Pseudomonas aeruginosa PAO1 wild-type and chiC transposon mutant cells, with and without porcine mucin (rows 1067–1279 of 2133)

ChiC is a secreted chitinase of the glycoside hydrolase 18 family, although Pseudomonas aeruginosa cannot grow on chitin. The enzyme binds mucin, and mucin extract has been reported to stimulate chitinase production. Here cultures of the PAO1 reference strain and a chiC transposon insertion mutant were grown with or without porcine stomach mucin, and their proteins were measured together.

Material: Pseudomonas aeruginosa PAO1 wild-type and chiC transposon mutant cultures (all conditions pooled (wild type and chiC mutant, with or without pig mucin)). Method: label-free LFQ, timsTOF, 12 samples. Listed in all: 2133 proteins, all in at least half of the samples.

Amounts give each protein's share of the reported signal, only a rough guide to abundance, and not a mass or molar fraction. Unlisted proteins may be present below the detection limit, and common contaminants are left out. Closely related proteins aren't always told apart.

| Rank | Gene | Protein name | Abundance (ppm) | Detected in |
| --- | --- | --- | --- | --- |
| 1067 | PA1594 | 4HBT domain-containing protein | 110 | 12/12 |
| 1068 | rlmL | Ribosomal RNA large subunit methyltransferase K/L | 110 | 12/12 |
| 1069 | selA | L-seryl-tRNA(Sec) selenium transferase | 110 | 12/12 |
| 1070 | PA2116 | Putative hydro-lyase PA2116 | 110 | 12/12 |
| 1071 | PA5236 | Probable aromatic hydrocarbon reductase | 110 | 12/12 |
| 1072 | PA4621 | Probable oxidoreductase | 110 | 12/12 |
| 1073 | secA | Protein translocase subunit SecA | 110 | 12/12 |
| 1074 | folP | Dihydropteroate synthase | 110 | 12/12 |
| 1075 | PA2229 | MOSC domain-containing protein | 110 | 12/12 |
| 1076 | PA3578 | Uncharacterized isomerase PA3578 | 110 | 12/12 |
| 1077 | braF | High-affinity branched-chain amino acid transport ATP-binding protein BraF | 110 | 11/12 |
| 1078 | PA1377 | N-acetyltransferase domain-containing protein | 110 | 12/12 |
| 1079 | PA4498 | Probable metallopeptidase | 110 | 12/12 |
| 1080 | PA4736 | DUF2845 domain-containing protein | 110 | 12/12 |
| 1081 | kdsD | Arabinose 5-phosphate isomerase KdsD | 110 | 12/12 |
| 1082 | PA2530 | Metalloprotease TldD/E C-terminal domain-containing protein | 110 | 12/12 |
| 1083 | PA5146 | AsmA domain-containing protein | 110 | 12/12 |
| 1084 | dgt2 | Deoxyguanosinetriphosphate triphosphohydrolase-like protein | 110 | 12/12 |
| 1085 | pheS | Phenylalanine--tRNA ligase alpha subunit | 110 | 12/12 |
| 1086 | PA4644 | Cupin fold metalloprotein WbuC cupin domain-containing protein | 110 | 12/12 |
| 1087 | aroQ | Monofunctional chorismate mutase | 110 | 12/12 |
| 1088 | pvdD | Pyoverdine synthetase D | 110 | 9/12 |
| 1089 | dadA1 | D-amino acid dehydrogenase 1 | 110 | 12/12 |
| 1090 | PA3801 | Ancillary SecYEG translocon subunit | 110 | 12/12 |
| 1091 | ivy | Inhibitor of vertebrate lysozyme | 110 | 12/12 |
| 1092 | PA4400 | Probable pyrophosphohydrolase | 110 | 10/12 |
| 1093 | ftsZ | Cell division protein FtsZ | 110 | 12/12 |
| 1094 | PA4518 | VOC domain-containing protein | 110 | 12/12 |
| 1095 | PA5330 | DUF4124 domain-containing protein | 110 | 12/12 |
| 1096 | PA4478 | dTTP/UTP pyrophosphatase | 110 | 12/12 |
| 1097 | rsmC | Ribosomal RNA small subunit methyltransferase C | 110 | 12/12 |
| 1098 | PA2448 | Amidohydro_3 domain-containing protein | 110 | 12/12 |
| 1099 | PA4218 | Probable transporter | 100 | 12/12 |
| 1100 | PA0759 | Folate-binding protein | 100 | 12/12 |
| 1101 | mexF | Efflux pump membrane transporter | 100 | 11/12 |
| 1102 | PA3047 | Probable D-alanyl-D-alanine carboxypeptidase | 100 | 12/12 |
| 1103 | nnrD | Bifunctional NAD(P)H-hydrate repair enzyme | 100 | 12/12 |
| 1104 | mqo1 | Probable malate:quinone oxidoreductase 1 | 100 | 11/12 |
| 1105 | purT | Formate-dependent phosphoribosylglycinamide formyltransferase | 100 | 12/12 |
| 1106 | eutB | Ethanolamine ammonia-lyase large subunit | 100 | 12/12 |
| 1107 | hutI | Imidazolonepropionase | 100 | 12/12 |
| 1108 | rnpA | Ribonuclease P protein component | 100 | 12/12 |
| 1109 | PA2776 | DAO domain-containing protein | 100 | 12/12 |
| 1110 | PA0622 | Probable bacteriophage protein | 100 | 11/12 |
| 1111 | PA1997 | Probable AMP-binding enzyme | 100 | 12/12 |
| 1112 | thyA | Thymidylate synthase | 100 | 12/12 |
| 1113 | polA | DNA polymerase I | 100 | 12/12 |
| 1114 | PA3236 | Probable glycine betaine-binding protein | 100 | 12/12 |
| 1115 | leuD | 3-isopropylmalate dehydratase small subunit | 100 | 12/12 |
| 1116 | PA3808 | Uncharacterized protein PA3808 | 100 | 12/12 |
| 1117 | PA1160 | Uncharacterized protein | 100 | 12/12 |
| 1118 | tesA | Esterase TesA | 100 | 12/12 |
| 1119 | PA3461 | Osmoprotectant NAGGN system M42 family peptidase | 100 | 12/12 |
| 1120 | lipA | Lipoyl synthase | 100 | 12/12 |
| 1121 | pchD | Pyochelin synthase PchD | 100 | 10/12 |
| 1122 | nuoH | NADH-quinone oxidoreductase subunit H | 100 | 10/12 |
| 1123 | PA5494 | DUF2782 domain-containing protein | 100 | 11/12 |
| 1124 | hpaB | 4-hydroxyphenylacetate 3-monooxygenase oxygenase component | 100 | 12/12 |
| 1125 | PA5340 | Lipoprotein | 100 | 12/12 |
| 1126 | pgl | 6-phosphogluconolactonase | 100 | 12/12 |
| 1127 | ccoP2 | Cbb3-type cytochrome c oxidase subunit | 100 | 12/12 |
| 1128 | minC | Probable septum site-determining protein MinC | 100 | 12/12 |
| 1129 | PA3341 | Probable transcriptional regulator | 100 | 12/12 |
| 1130 | piuA | Probable TonB-dependent siderophore receptor PiuA | 100 | 12/12 |
| 1131 | glk | Glucokinase | 99 | 12/12 |
| 1132 | PA4715 | Probable aminotransferase | 99 | 12/12 |
| 1133 | spoOJ | Probable chromosome-partitioning protein ParB | 99 | 12/12 |
| 1134 | fliN | Flagellar motor switch protein FliN | 99 | 10/12 |
| 1135 | potD | Putrescine/cadaverine-binding protein | 98 | 11/12 |
| 1136 | spuA | Probable glutamine amidotransferase | 98 | 12/12 |
| 1137 | PA5359 | Lipoprotein | 98 | 12/12 |
| 1138 | PA2798 | Probable two-component response regulator | 98 | 12/12 |
| 1139 | PA0853 | Probable oxidoreductase | 98 | 12/12 |
| 1140 | clpA | ATP-binding protease component ClpA | 98 | 12/12 |
| 1141 | PA2900 | Probable outer membrane protein | 98 | 12/12 |
| 1142 | PA1372 | DNA helicase | 98 | 12/12 |
| 1143 | PA5130 | Rhodanese domain-containing protein | 97 | 12/12 |
| 1144 | PA4667 | TPR repeat-containing protein PA4667 | 97 | 12/12 |
| 1145 | liuC | Putative 3-methylglutaconyl-CoA hydratase | 97 | 12/12 |
| 1146 | PA5003 | GNAT family N-acetyltransferase | 97 | 12/12 |
| 1147 | nrdJb | ribonucleoside-diphosphate reductase | 96 | 11/12 |
| 1148 | cysG | Siroheme synthase | 96 | 12/12 |
| 1149 | PA5083 | RidA family protein | 95 | 10/12 |
| 1150 | oxyR | OxyR | 95 | 12/12 |
| 1151 | ispB | Octaprenyl-diphosphate synthase | 95 | 12/12 |
| 1152 | fimV | Motility hub protein FimV | 94 | 12/12 |
| 1153 | PA4497 | Tripeptide-binding protein | 94 | 12/12 |
| 1154 | wbpG | LPS biosynthesis protein WbpG | 94 | 11/12 |
| 1155 | PA3127 | Bleomycin resistance protein | 94 | 12/12 |
| 1156 | tusD | Sulfurtransferase TusD homolog | 93 | 11/12 |
| 1157 | PA2659 | PepSY domain-containing protein | 93 | 12/12 |
| 1158 | PA3768 | Probable metallo-oxidoreductase | 93 | 12/12 |
| 1159 | PA5396 | Membrane dipeptidase | 93 | 11/12 |
| 1160 | PA2024 | Uncharacterized protein PA2024 | 93 | 11/12 |
| 1161 | PA3224 | 3-phosphoglycerate kinase | 93 | 12/12 |
| 1162 | thiO | Glycine oxidase | 92 | 11/12 |
| 1163 | fklB | Peptidyl-prolyl cis-trans isomerase | 92 | 12/12 |
| 1164 | gbuA | Guanidinobutyrase | 92 | 12/12 |
| 1165 | PA3859 | Carboxylesterase | 92 | 12/12 |
| 1166 | PA5329 | 4HBT domain-containing protein | 92 | 12/12 |
| 1167 | rnc | Ribonuclease 3 | 92 | 11/12 |
| 1168 | PA3819 | Rick_17kDa_Anti domain-containing protein | 91 | 12/12 |
| 1169 | ihfB | Integration host factor subunit beta | 91 | 12/12 |
| 1170 | cynS | Cyanate hydratase | 91 | 12/12 |
| 1171 | PA4486 | CMD domain-containing protein | 91 | 12/12 |
| 1172 | PA2222 | DUF3218 domain-containing protein | 90 | 12/12 |
| 1173 | hemN | Oxygen-independent coproporphyrinogen III oxidase | 90 | 11/12 |
| 1174 | gyrB | DNA gyrase subunit B | 90 | 12/12 |
| 1175 | aotP | Arginine/ornithine transport ATP-binding protein AotP | 90 | 12/12 |
| 1176 | PA1039 | UPF0225 protein PA1039 | 90 | 11/12 |
| 1177 | PA5108 | SmpA_OmlA domain-containing protein | 90 | 12/12 |
| 1178 | ppx | Exopolyphosphatase | 89 | 11/12 |
| 1179 | lolB | Outer-membrane lipoprotein LolB | 89 | 12/12 |
| 1180 | aguB | N-carbamoylputrescine amidohydrolase | 89 | 12/12 |
| 1181 | hexR | HTH-type transcriptional regulator HexR | 89 | 12/12 |
| 1182 | PA2990 | Probable phosphodiesterase | 89 | 12/12 |
| 1183 | iscR | IscR | 89 | 12/12 |
| 1184 | selD | Selenide, water dikinase | 88 | 12/12 |
| 1185 | PA1016 | Thiolase_C domain-containing protein | 88 | 12/12 |
| 1186 | apaH | Bis(5'-nucleosyl)-tetraphosphatase, symmetrical | 88 | 12/12 |
| 1187 | queG | Epoxyqueuosine reductase | 88 | 12/12 |
| 1188 | nadK | NAD kinase | 87 | 12/12 |
| 1189 | PA4454 | MlaD domain-containing protein | 87 | 12/12 |
| 1190 | PA1205 | Putative quercetin 2,3-dioxygenase PA1205 | 87 | 12/12 |
| 1191 | PA2265 | Gluconate dehydrogenase | 87 | 12/12 |
| 1192 | yfiB | Outer-membrane lipoprotein YfiB | 87 | 12/12 |
| 1193 | PA5519 | HotDog ACOT-type domain-containing protein | 87 | 10/12 |
| 1194 | lepB | Signal peptidase I | 87 | 12/12 |
| 1195 | sbcB | Exodeoxyribonuclease I | 87 | 11/12 |
| 1196 | PA4709 | Probable hemin degrading factor | 87 | 12/12 |
| 1197 | PA0468 | Virginiamycin B lyase | 87 | 12/12 |
| 1198 | tesB | Acyl-CoA thioesterase II | 87 | 12/12 |
| 1199 | PA2419 | Probable hydrolase | 86 | 12/12 |
| 1200 | usg | USG-1 protein homolog | 86 | 12/12 |
| 1201 | roxR | RoxR | 86 | 12/12 |
| 1202 | PA1166 | DLH domain-containing protein | 86 | 12/12 |
| 1203 | rlmD | 23S rRNA (uracil(1939)-C(5))-methyltransferase RlmD | 85 | 12/12 |
| 1204 | lpxD | UDP-3-O-acylglucosamine N-acyltransferase | 85 | 12/12 |
| 1205 | PA0170 | DUF1987 domain-containing protein | 85 | 12/12 |
| 1206 | PA4722 | Aminotransferase | 85 | 12/12 |
| 1207 | PA3496 | Leucyl-tRNA synthetase | 85 | 9/12 |
| 1208 | amn | AMP nucleosidase | 84 | 12/12 |
| 1209 | PA1490 | Probable transcriptional regulator | 84 | 12/12 |
| 1210 | PA4322 | AAA domain-containing protein | 84 | 12/12 |
| 1211 | PA1840 | DUF1883 domain-containing protein | 84 | 9/12 |
| 1212 | PA1641 | Lipoprotein | 84 | 11/12 |
| 1213 | dxr | 1-deoxy-D-xylulose 5-phosphate reductoisomerase | 84 | 12/12 |
| 1214 | PA2698 | Probable hydrolase | 84 | 11/12 |
| 1215 | PA0565 | CMD domain-containing protein | 84 | 12/12 |
| 1216 | PA0851 | PALP domain-containing protein | 84 | 12/12 |
| 1217 | ribB | 3,4-dihydroxy-2-butanone 4-phosphate synthase | 84 | 12/12 |
| 1218 | PA4115 | AMP nucleosidase | 84 | 12/12 |
| 1219 | cmk | Cytidylate kinase | 84 | 12/12 |
| 1220 | truD | tRNA pseudouridine synthase D | 84 | 12/12 |
| 1221 | htpX | Protease HtpX | 84 | 12/12 |
| 1222 | pcnB | Poly(A) polymerase I | 84 | 12/12 |
| 1223 | argB | Acetylglutamate kinase | 83 | 12/12 |
| 1224 | PA3923 | DUF1302 domain-containing protein | 83 | 12/12 |
| 1225 | trpF | N-(5'-phosphoribosyl)anthranilate isomerase | 83 | 12/12 |
| 1226 | PA3416 | Probable pyruvate dehydrogenase E1 component, beta chain | 83 | 12/12 |
| 1227 | PA4162 | Probable short-chain dehydrogenase | 83 | 10/12 |
| 1228 | PA3844 | GST N-terminal domain-containing protein | 83 | 12/12 |
| 1229 | PA3084 | DUF2797 domain-containing protein | 83 | 12/12 |
| 1230 | PA0309 | DUF2059 domain-containing protein | 82 | 12/12 |
| 1231 | PA3956 | VOC domain-containing protein | 82 | 12/12 |
| 1232 | murC | UDP-N-acetylmuramate--L-alanine ligase | 82 | 12/12 |
| 1233 | PA4899 | Probable aldehyde dehydrogenase | 82 | 12/12 |
| 1234 | PA0165 | Nucleoside-binding outer membrane protein | 82 | 8/12 |
| 1235 | PA1139 | SCP domain-containing protein | 82 | 12/12 |
| 1236 | hutH | Histidine ammonia-lyase | 82 | 12/12 |
| 1237 | PA1880 | Probable oxidoreductase | 82 | 12/12 |
| 1238 | PA4286 | BPL/LPL catalytic domain-containing protein | 82 | 12/12 |
| 1239 | PA0473 | Probable glutathione S-transferase | 82 | 12/12 |
| 1240 | PA5498 | High-affinity zinc uptake system protein ZnuA | 82 | 12/12 |
| 1241 | ruvA | Holliday junction branch migration complex subunit RuvA | 82 | 12/12 |
| 1242 | PA0968 | 4HBT domain-containing protein | 82 | 12/12 |
| 1243 | PA2971 | 23S rRNA accumulation protein YceD | 81 | 12/12 |
| 1244 | hldE | Bifunctional protein HldE | 81 | 12/12 |
| 1245 | cysQ | 3(2),5-bisphosphate nucleotidase CysQ | 81 | 12/12 |
| 1246 | ychF | Ribosome-binding ATPase YchF | 81 | 12/12 |
| 1247 | PA5062 | Polyhydroxyalkanoic acid system protein | 81 | 12/12 |
| 1248 | dnaJ | Chaperone protein DnaJ | 81 | 12/12 |
| 1249 | mreB | Cell shape-determining protein MreB | 81 | 12/12 |
| 1250 | algU | RNA polymerase sigma-H factor | 80 | 12/12 |
| 1251 | PA3468 | Mechanosensing system component YbdG | 80 | 11/12 |
| 1252 | gatC | Glutamyl-tRNA(Gln) amidotransferase subunit C | 80 | 12/12 |
| 1253 | PA5414 | Uncharacterized protein | 80 | 12/12 |
| 1254 | PA4785 | Probable acyl-CoA thiolase | 80 | 12/12 |
| 1255 | PA2915 | Lactamase_B domain-containing protein | 80 | 11/12 |
| 1256 | PA0838 | Glutathione peroxidase | 80 | 12/12 |
| 1257 | ureC | Urease subunit alpha | 79 | 12/12 |
| 1258 | pilW | Type 4 fimbrial biogenesis protein PilW | 79 | 10/12 |
| 1259 | pxpA2 | 5-oxoprolinase subunit A 2 | 79 | 12/12 |
| 1260 | PA1293 | Str_synth domain-containing protein | 79 | 12/12 |
| 1261 | pilZ | Type 4 fimbrial biogenesis protein PilZ | 79 | 12/12 |
| 1262 | PA2699 | Amidohydro_3 domain-containing protein | 79 | 12/12 |
| 1263 | PA2843 | Phospho-2-dehydro-3-deoxyheptonate aldolase | 79 | 12/12 |
| 1264 | vfr | cAMP-activated global transcriptional regulator Vfr | 79 | 12/12 |
| 1265 | PA2957 | Probable transcriptional regulator | 79 | 12/12 |
| 1266 | PA0045 | Curli production assembly/transport component CsgG | 78 | 12/12 |
| 1267 | PA2854 | YkuD domain-containing protein | 78 | 12/12 |
| 1268 | thrB | Homoserine kinase | 78 | 10/12 |
| 1269 | PA5232 | Biotin_lipoyl_2 domain-containing protein | 78 | 12/12 |
| 1270 | recC | RecBCD enzyme subunit RecC | 78 | 12/12 |
| 1271 | rubA1 | Rubredoxin-1 | 78 | 8/12 |
| 1272 | PA1616 | Phosphohistidine phosphatase SixA | 78 | 12/12 |
| 1273 | pfpI | Protease PfpI | 78 | 12/12 |
| 1274 | apt | Adenine phosphoribosyltransferase | 78 | 12/12 |
| 1275 | pilT | Type IV pilus retractation ATPase PilT | 77 | 12/12 |
| 1276 | mnmA | tRNA-specific 2-thiouridylase MnmA | 77 | 12/12 |
| 1277 | putP | Sodium/proline symporter | 77 | 12/12 |
| 1278 | PA3017 | Universal stress protein | 77 | 12/12 |
| 1279 | PA3026 | FAD-binding PCMH-type domain-containing protein | 77 | 12/12 |